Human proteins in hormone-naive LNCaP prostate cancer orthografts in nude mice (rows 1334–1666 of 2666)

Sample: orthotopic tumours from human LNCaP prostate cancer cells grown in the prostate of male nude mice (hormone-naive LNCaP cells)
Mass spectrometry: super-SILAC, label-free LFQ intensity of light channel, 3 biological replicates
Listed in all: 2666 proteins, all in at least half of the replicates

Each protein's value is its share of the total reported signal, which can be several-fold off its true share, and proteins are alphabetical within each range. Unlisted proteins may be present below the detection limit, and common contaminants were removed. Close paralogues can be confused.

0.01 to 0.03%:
ABHD12 (Lysophosphatidylserine lipase ABHD12); ACIN1 (Apoptotic chromatin condensation inducer in the nucleus); ACSF3 (Malonate--CoA ligase ACSF3, mitochondrial); AKAP8 (A-kinase anchor protein 8); APPL2 (DCC-interacting protein 13-beta); ARFIP2 (Arfaptin-2); ARL3 (ADP-ribosylation factor-like protein 3); ARPC1B (Actin-related protein 2/3 complex subunit 1B); ASPSCR1 (Tether containing UBX domain for GLUT4); ASS1 (Argininosuccinate synthase); ATXN2L (Ataxin-2-like protein); BAX (Apoptosis regulator BAX); BOLA2 (BolA-like protein 2); C8orf82 (UPF0598 protein C8orf82); CANT1 (Soluble calcium-activated nucleotidase 1); CAPRIN1 (Caprin-1); CD2BP2 (CD2 antigen cytoplasmic tail-binding protein 2); CD81 (CD81 antigen); CERT1 (Ceramide transfer protein); CGN (Cingulin); CHCHD3 (MICOS complex subunit MIC19); CHLSN (Protein cholesin); CHMP4B (Charged multivesicular body protein 4b); CHTF18 (Chromosome transmission fidelity protein 18 homolog); CLIP1 (CAP-Gly domain-containing linker protein 1); CLUH (Clustered mitochondria protein homolog); COPG1 (Coatomer subunit gamma-1).
COQ5 (2-methoxy-6-polyprenyl-1,4-benzoquinol methylase, mitochondrial); COX3 (Cytochrome c oxidase subunit 3); COX6B1 (Cytochrome c oxidase subunit 6B1); CPPED1 (Serine/threonine-protein phosphatase CPPED1); CPSF6 (Cleavage and polyadenylation specificity factor subunit 6); CRELD2 (Protein disulfide isomerase CRELD2); CSDE1 (Cold shock domain-containing protein E1); CUTA (Protein CutA); CYBC1 (Cytochrome b-245 chaperone 1); DBR1 (Lariat debranching enzyme); DCTN3 (Dynactin subunit 3); DEK (Protein DEK); DERA (Deoxyribose-phosphate aldolase); DHRS7B (Dehydrogenase/reductase SDR family member 7B); DHX30 (ATP-dependent RNA helicase DHX30); DHX36 (ATP-dependent DNA/RNA helicase DHX36); DIMT1 (Dimethyladenosine transferase); DRG2 (Developmentally-regulated GTP-binding protein 2); EEPD1 (Endonuclease/exonuclease/phosphatase family domain-containing protein 1); EHMT1 (Histone-lysine N-methyltransferase EHMT1); EIF2B2 (Translation initiation factor eIF2B subunit beta); EIF2B5 (Translation initiation factor eIF2B subunit epsilon); EIF3J (Eukaryotic translation initiation factor 3 subunit J); EP400 (E1A-binding protein p400); EXOC4 (Exocyst complex component 4); EXOSC6 (Exosome complex component MTR3); FANCI (Fanconi anemia group I protein).
FBXO22 (F-box only protein 22); FNBP4 (Formin-binding protein 4); FOCAD (Focadhesin); FUCA1 (Tissue alpha-L-fucosidase); GADD45GIP1 (Large ribosomal subunit protein mL64); GALK2 (N-acetylgalactosamine kinase); GAR1 (H/ACA ribonucleoprotein complex subunit 1); GATAD2A (Transcriptional repressor p66-alpha); GCDH (Glutaryl-CoA dehydrogenase, mitochondrial); GM2A (Ganglioside GM2 activator); GNAI3 (Guanine nucleotide-binding protein G(i) subunit alpha-3); GNL2 (Nucleolar GTP-binding protein 2); GORASP2 (Golgi reassembly-stacking protein 2); GOSR1 (Golgi SNAP receptor complex member 1); HACD2 (Very-long-chain (3R)-3-hydroxyacyl-CoA dehydratase 2); HAGH (Hydroxyacylglutathione hydrolase, mitochondrial); HAUS5 (HAUS augmin-like complex subunit 5); HBS1L (HBS1-like protein); HCCS (Holocytochrome c-type synthase); HGS (Hepatocyte growth factor-regulated tyrosine kinase substrate); HNRNPAB (Heterogeneous nuclear ribonucleoprotein A/B); IFT25 (Intraflagellar transport protein 25 homolog); IPO8 (Importin-8); IRAK4 (Interleukin-1 receptor-associated kinase 4); ITPR3 (Inositol 1,4,5-trisphosphate-gated calcium channel ITPR3); KIFBP (KIF-binding protein); KNTC1 (Kinetochore-associated protein 1).
LEMD2 (LEM domain-containing protein 2); LSG1 (Large subunit GTPase 1 homolog); M6PR (Cation-dependent mannose-6-phosphate receptor); MAP2K4 (Dual specificity mitogen-activated protein kinase kinase 4); MBOAT2 (Membrane-bound glycerophospholipid O-acyltransferase 2); MECR (Enoyl-[acyl-carrier-protein] reductase, mitochondrial); METTL13 (eEF1A lysine and N-terminal methyltransferase); MRPL49 (Large ribosomal subunit protein mL49); MRPL50 (Large ribosomal subunit protein mL50); MRPS11 (Small ribosomal subunit protein uS11m); MRPS14 (Small ribosomal subunit protein uS14m); MRPS6 (Small ribosomal subunit protein bS6m); NAA15 (N-alpha-acetyltransferase 15, NatA auxiliary subunit); NDUFB1 (NADH dehydrogenase [ubiquinone] 1 beta subcomplex subunit 1); NDUFC2/NDUFC2-KCTD14 (NADH dehydrogenase [ubiquinone] 1 subunit C2); NEMF (Ribosome quality control complex subunit NEMF); NOC3L (Nucleolar complex protein 3 homolog); NOC4L (Nucleolar complex protein 4 homolog); NOL7 (U3 small nucleolar RNA-associated protein NOL7); NOP53 (Ribosome biogenesis protein NOP53); NTMT1 (N-terminal Xaa-Pro-Lys N-methyltransferase 1); NUP37 (Nucleoporin Nup37); NUP62 (Nuclear pore glycoprotein p62); NUP85 (Nuclear pore complex protein Nup85); OPA1 (Dynamin-like GTPase OPA1, mitochondrial); OPLAH (5-oxoprolinase); PAK4 (Serine/threonine-protein kinase PAK 4).
PANK4 (4'-phosphopantetheine phosphatase); PDCL3 (Phosducin-like protein 3); PIP4K2C (Phosphatidylinositol 5-phosphate 4-kinase type-2 gamma); PKN1 (Serine/threonine-protein kinase N1); PLPP6 (Polyisoprenoid diphosphate/phosphate phosphohydrolase PLPP6); PMS2 (Mismatch repair endonuclease PMS2); POLR1C (DNA-directed RNA polymerases I and III subunit RPAC1); POP4 (Ribonuclease P protein subunit p29); PPOX (Protoporphyrinogen oxidase); PRMT3 (Protein arginine N-methyltransferase 3); PRORP (Mitochondrial ribonuclease P catalytic subunit); PSMA1 (Proteasome subunit alpha type-1); PTPMT1 (Phosphatidylglycerophosphatase and protein-tyrosine phosphatase 1); PWP1 (Periodic tryptophan protein 1 homolog); QNG1 (Queuosine 5'-phosphate N-glycosylase/hydrolase); REPS2 (RalBP1-associated Eps domain-containing protein 2); REXO2 (Oligoribonuclease, mitochondrial); RFC5 (Replication factor C subunit 5); RIOX2 (Ribosomal oxygenase 2); RPF2 (Ribosome production factor 2 homolog); SAE1 (SUMO-activating enzyme subunit 1); SART1 (U4/U6.U5 tri-snRNP-associated protein 1); SEC24A (Protein transport protein Sec24A); SEC24D (Protein transport protein Sec24D); SERPING1 (Plasma protease C1 inhibitor); SETD3 (Actin-histidine N-methyltransferase); SIL1 (Nucleotide exchange factor SIL1).
SKIC8 (Superkiller complex protein 8); SLC25A12 (Electrogenic aspartate/glutamate antiporter SLC25A12, mitochondrial); SLC39A14 (Metal cation symporter ZIP14); SLC44A2 (Choline transporter-like protein 2); SLFN5 (Schlafen family member 5); SLK (STE20-like serine/threonine-protein kinase); SMPD4 (Sphingomyelin phosphodiesterase 4); SNAP29 (Synaptosomal-associated protein 29); SNRNP200 (U5 small nuclear ribonucleoprotein 200 kDa helicase); SSBP1 (Single-stranded DNA-binding protein, mitochondrial); STXBP3 (Syntaxin-binding protein 3); SYNJ2BP (Synaptojanin-2-binding protein); TARDBP (TAR DNA-binding protein 43); TBC1D15 (TBC1 domain family member 15); TELO2 (Telomere length regulation protein TEL2 homolog); TERF2 (Telomeric repeat-binding factor 2); TIPRL (TIP41-like protein); TMX3 (Protein disulfide-isomerase TMX3); TOM1 (Target of Myb1 membrane trafficking protein); TOP2A (DNA topoisomerase 2-alpha); TOR1AIP2 (Torsin-1A-interacting protein 2); TPD52L1 (Tumor protein D53); TRMT61A (tRNA (adenine(58)-N(1))-methyltransferase catalytic subunit TRMT61A); TYMP (Thymidine phosphorylase); UBAP2L (Ubiquitin-associated protein 2-like); UBE3A (Ubiquitin-protein ligase E3A); UBE4A (Ubiquitin conjugation factor E4 A).
UBR5 (E3 ubiquitin-protein ligase UBR5); USP9X (Ubiquitin carboxyl-terminal hydrolase 9X); UTP14A (U3 small nucleolar RNA-associated protein 14 homolog A); UTP15 (U3 small nucleolar RNA-associated protein 15 homolog); UTP18 (U3 small nucleolar RNA-associated protein 18 homolog); VPS35 (Vacuolar protein sorting-associated protein 35); VPS45 (Vacuolar protein sorting-associated protein 45); VRK1 (Serine/threonine-protein kinase VRK1); VTI1B (Vesicle transport through interaction with t-SNAREs homolog 1B); WDR43 (WD repeat-containing protein 43); WDR46 (WD repeat-containing protein 46); WRNIP1 (ATPase WRNIP1); XPNPEP3 (Xaa-Pro aminopeptidase 3); ZFR (Zinc finger RNA-binding protein).

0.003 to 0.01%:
AATF (Protein AATF); ACP1 (Low molecular weight phosphotyrosine protein phosphatase); ALAD (Delta-aminolevulinic acid dehydratase); ARMC6 (Armadillo repeat-containing protein 6); ARMCX3 (Armadillo repeat-containing X-linked protein 3); ATG7 (Ubiquitin-like modifier-activating enzyme ATG7); ATP1A1 (Sodium/potassium-transporting ATPase subunit alpha-1); BRI3BP (BRI3-binding protein); BTAF1 (TATA-binding protein-associated factor 172); CAPZA1 (F-actin-capping protein subunit alpha-1); CC2D1A (Coiled-coil and C2 domain-containing protein 1A); CEP97 (Centrosomal protein of 97 kDa); CHERP (Calcium homeostasis endoplasmic reticulum protein); CLN5 (Bis(monoacylglycero)phosphate synthase CLN5); CLPTM1L (Lipid scramblase CLPTM1L); COG6 (Conserved oligomeric Golgi complex subunit 6); COPS7A (COP9 signalosome complex subunit 7a); CTSA (Lysosomal protective protein); CTTN (Src substrate cortactin); DAG1 (Dystroglycan 1); DDB2 (DNA damage-binding protein 2); DDX20 (Probable ATP-dependent RNA helicase DDX20); DDX28 (Probable ATP-dependent RNA helicase DDX28); DIS3 (Exosome complex exonuclease RRP44); DMAC1 (Distal membrane-arm assembly complex protein 1); DPH5 (Diphthine methyl ester synthase).
DTX3L (E3 ubiquitin-protein ligase DTX3L); EIF3L (Eukaryotic translation initiation factor 3 subunit L); ELP1 (Elongator complex protein 1); ENO2 (Gamma-enolase); EXOSC2 (Exosome complex component RRP4); EXOSC4 (Exosome complex component RRP41); FAM98B (Protein FAM98B); FAS (Tumor necrosis factor receptor superfamily member 6); FUCA2 (Plasma alpha-L-fucosidase); GAMT (Guanidinoacetate N-methyltransferase); GCLM (Glutamate--cysteine ligase regulatory subunit); GET4 (Golgi to ER traffic protein 4 homolog); GMDS (GDP-mannose 4,6 dehydratase); GNPDA2 (Glucosamine-6-phosphate deaminase 2); GPT2 (Alanine aminotransferase 2); HDAC6 (Protein deacetylase HDAC6); HDDC2 (5'-deoxynucleotidase HDDC2); HEATR3 (HEAT repeat-containing protein 3); HMOX1 (Heme oxygenase 1); IPO5 (Importin-5); IRF2BP2 (Interferon regulatory factor 2-binding protein 2); KDM3B (Lysine-specific demethylase 3B); KIF21A (Kinesin-like protein KIF21A); KLK2 (Kallikrein-2); LEMD3 (Inner nuclear membrane protein Man1); LSM14A (Protein LSM14 homolog A).
LYRM4 (LYR motif-containing protein 4); MEAK7 (MTOR-associated protein MEAK7); MEPCE (7SK snRNA methylphosphate capping enzyme); METAP1 (Methionine aminopeptidase 1); MFN1 (Mitofusin-1); MGME1 (Mitochondrial genome maintenance exonuclease 1); MGST3 (Glutathione S-transferase 3, mitochondrial); MKI67 (Proliferation marker protein Ki-67); MMGT1 (ER membrane protein complex subunit 5); MRPL22 (Large ribosomal subunit protein uL22m); MRPL32 (Large ribosomal subunit protein bL32m); MSMO1 (Methylsterol monooxygenase 1); MTHFD1L (Monofunctional C1-tetrahydrofolate synthase, mitochondrial); MTIF2 (Translation initiation factor IF-2, mitochondrial); MTX1 (Metaxin-1); NBAS (NBAS subunit of NRZ tethering complex); NCAPH (Condensin complex subunit 2); NCOA5 (Nuclear receptor coactivator 5); NDUFAF1 (Complex I intermediate-associated protein 30, mitochondrial); NEK9 (Serine/threonine-protein kinase Nek9); NIPSNAP2 (Protein NipSnap homolog 2); NPC1 (NPC intracellular cholesterol transporter 1); NSUN5 (28S rRNA (cytosine-C(5))-methyltransferase); NT5C (5'(3')-deoxyribonucleotidase, cytosolic type); NT5C3A (Cytosolic 5'-nucleotidase 3A); NT5C3B (7-methylguanosine phosphate-specific 5'-nucleotidase).
NUDT16 (U8 snoRNA-decapping enzyme); NUP35 (Nucleoporin NUP35); NUP58 (Nucleoporin p58/p45); NVL (Nuclear valosin-containing protein-like); OGFOD1 (Prolyl 3-hydroxylase OGFOD1); OXSM (3-oxoacyl-[acyl-carrier-protein] synthase, mitochondrial); P4HA1 (Prolyl 4-hydroxylase subunit alpha-1); PARP9 (Protein mono-ADP-ribosyltransferase PARP9); PCCA (Propionyl-CoA carboxylase alpha chain, mitochondrial); PCYOX1L (Prenylcysteine oxidase 1-like); PDS5B (Sister chromatid cohesion protein PDS5 homolog B); PDXP (Chronophin); PEPD (Xaa-Pro dipeptidase); PGM3 (Phosphoacetylglucosamine mutase); PIGS (GPI-anchor transamidase component PIGS); POLRMT (DNA-directed RNA polymerase, mitochondrial); POM121C/POM121 (Nuclear envelope pore membrane protein POM 121C); PPIF (Peptidyl-prolyl cis-trans isomerase F, mitochondrial); PPP5C (Serine/threonine-protein phosphatase 5); PRIM2 (DNA primase large subunit); PRPSAP2 (Phosphoribosyl pyrophosphate synthase-associated protein 2); PRUNE1 (Exopolyphosphatase PRUNE1); PSIP1 (PC4 and SFRS1-interacting protein); PSMB7 (Proteasome subunit beta type-7); PTER (N-acetyltaurine hydrolase); PTGR2 (Prostaglandin reductase 2).
PTGR3 (Prostaglandin reductase 3); PTPRJ (Receptor-type tyrosine-protein phosphatase eta); PTRH1 (Peptidyl-tRNA hydrolase); RAB5C (Ras-related protein Rab-5C); RAB9A (Ras-related protein Rab-9A); RAI14 (Ankycorbin); RALGAPB (Ral GTPase-activating protein subunit beta); REPIN1 (DNA-binding protein REPIN1); RHOT2 (Mitochondrial Rho GTPase 2); RIDA (2-iminobutanoate/2-iminopropanoate deaminase); RIMOC1 (RAB7A-interacting MON1-CCZ1 complex subunit 1); RNMT (mRNA cap guanine-N(7) methyltransferase); RPA3 (Replication protein A 14 kDa subunit); RPS27A (Ubiquitin-ribosomal protein eS31 fusion protein); RUFY1 (RUN and FYVE domain-containing protein 1); SEC16A (Protein transport protein Sec16A); SF3A1 (Splicing factor 3A subunit 1); SFXN4 (Sideroflexin-4); SLC25A22 (Mitochondrial glutamate carrier 1); SLC4A2 (Anion exchange protein 2); SPAG9 (C-Jun-amino-terminal kinase-interacting protein 4); ST14 (Suppressor of tumorigenicity 14 protein); STX18 (Syntaxin-18); STXBP2 (Syntaxin-binding protein 2); SULT2B1 (Sulfotransferase 2B1); TANC1 (Protein TANC1).
TBC1D5 (TBC1 domain family member 5); TCF25 (Ribosome quality control complex subunit TCF25); TMEM87A (Transmembrane protein 87A); TOM1L1 (TOM1-like protein 1); TOR1B (Torsin-1B); TRADD (Tumor necrosis factor receptor type 1-associated DEATH domain protein); TRMT1L (tRNA (guanine(27)-N(2))-dimethyltransferase); TRNT1 (CCA tRNA nucleotidyltransferase 1, mitochondrial); TWF2 (Twinfilin-2); TXLNA (Alpha-taxilin); UGP2 (UTP--glucose-1-phosphate uridylyltransferase); UQCRH (Cytochrome b-c1 complex subunit 6, mitochondrial); UTP4 (U3 small nucleolar RNA-associated protein 4 homolog); VASP (Vasodilator-stimulated phosphoprotein); VPS53 (Vacuolar protein sorting-associated protein 53 homolog); WDHD1 (WD repeat and HMG-box DNA-binding protein 1); WDR1 (WD repeat-containing protein 1); WDR12 (Ribosome biogenesis protein WDR12); WDR74 (WD repeat-containing protein 74); WDR75 (WD repeat-containing protein 75); XPO4 (Exportin-4); YIPF5 (Protein YIPF5); ZBTB10 (Zinc finger and BTB domain-containing protein 10); ZC3HAV1L (Zinc finger CCCH-type antiviral protein 1-like); ZFP91 (E3 ubiquitin-protein ligase ZFP91); ZNF460 (Zinc finger protein 460).
ZNHIT2 (Zinc finger HIT domain-containing protein 2).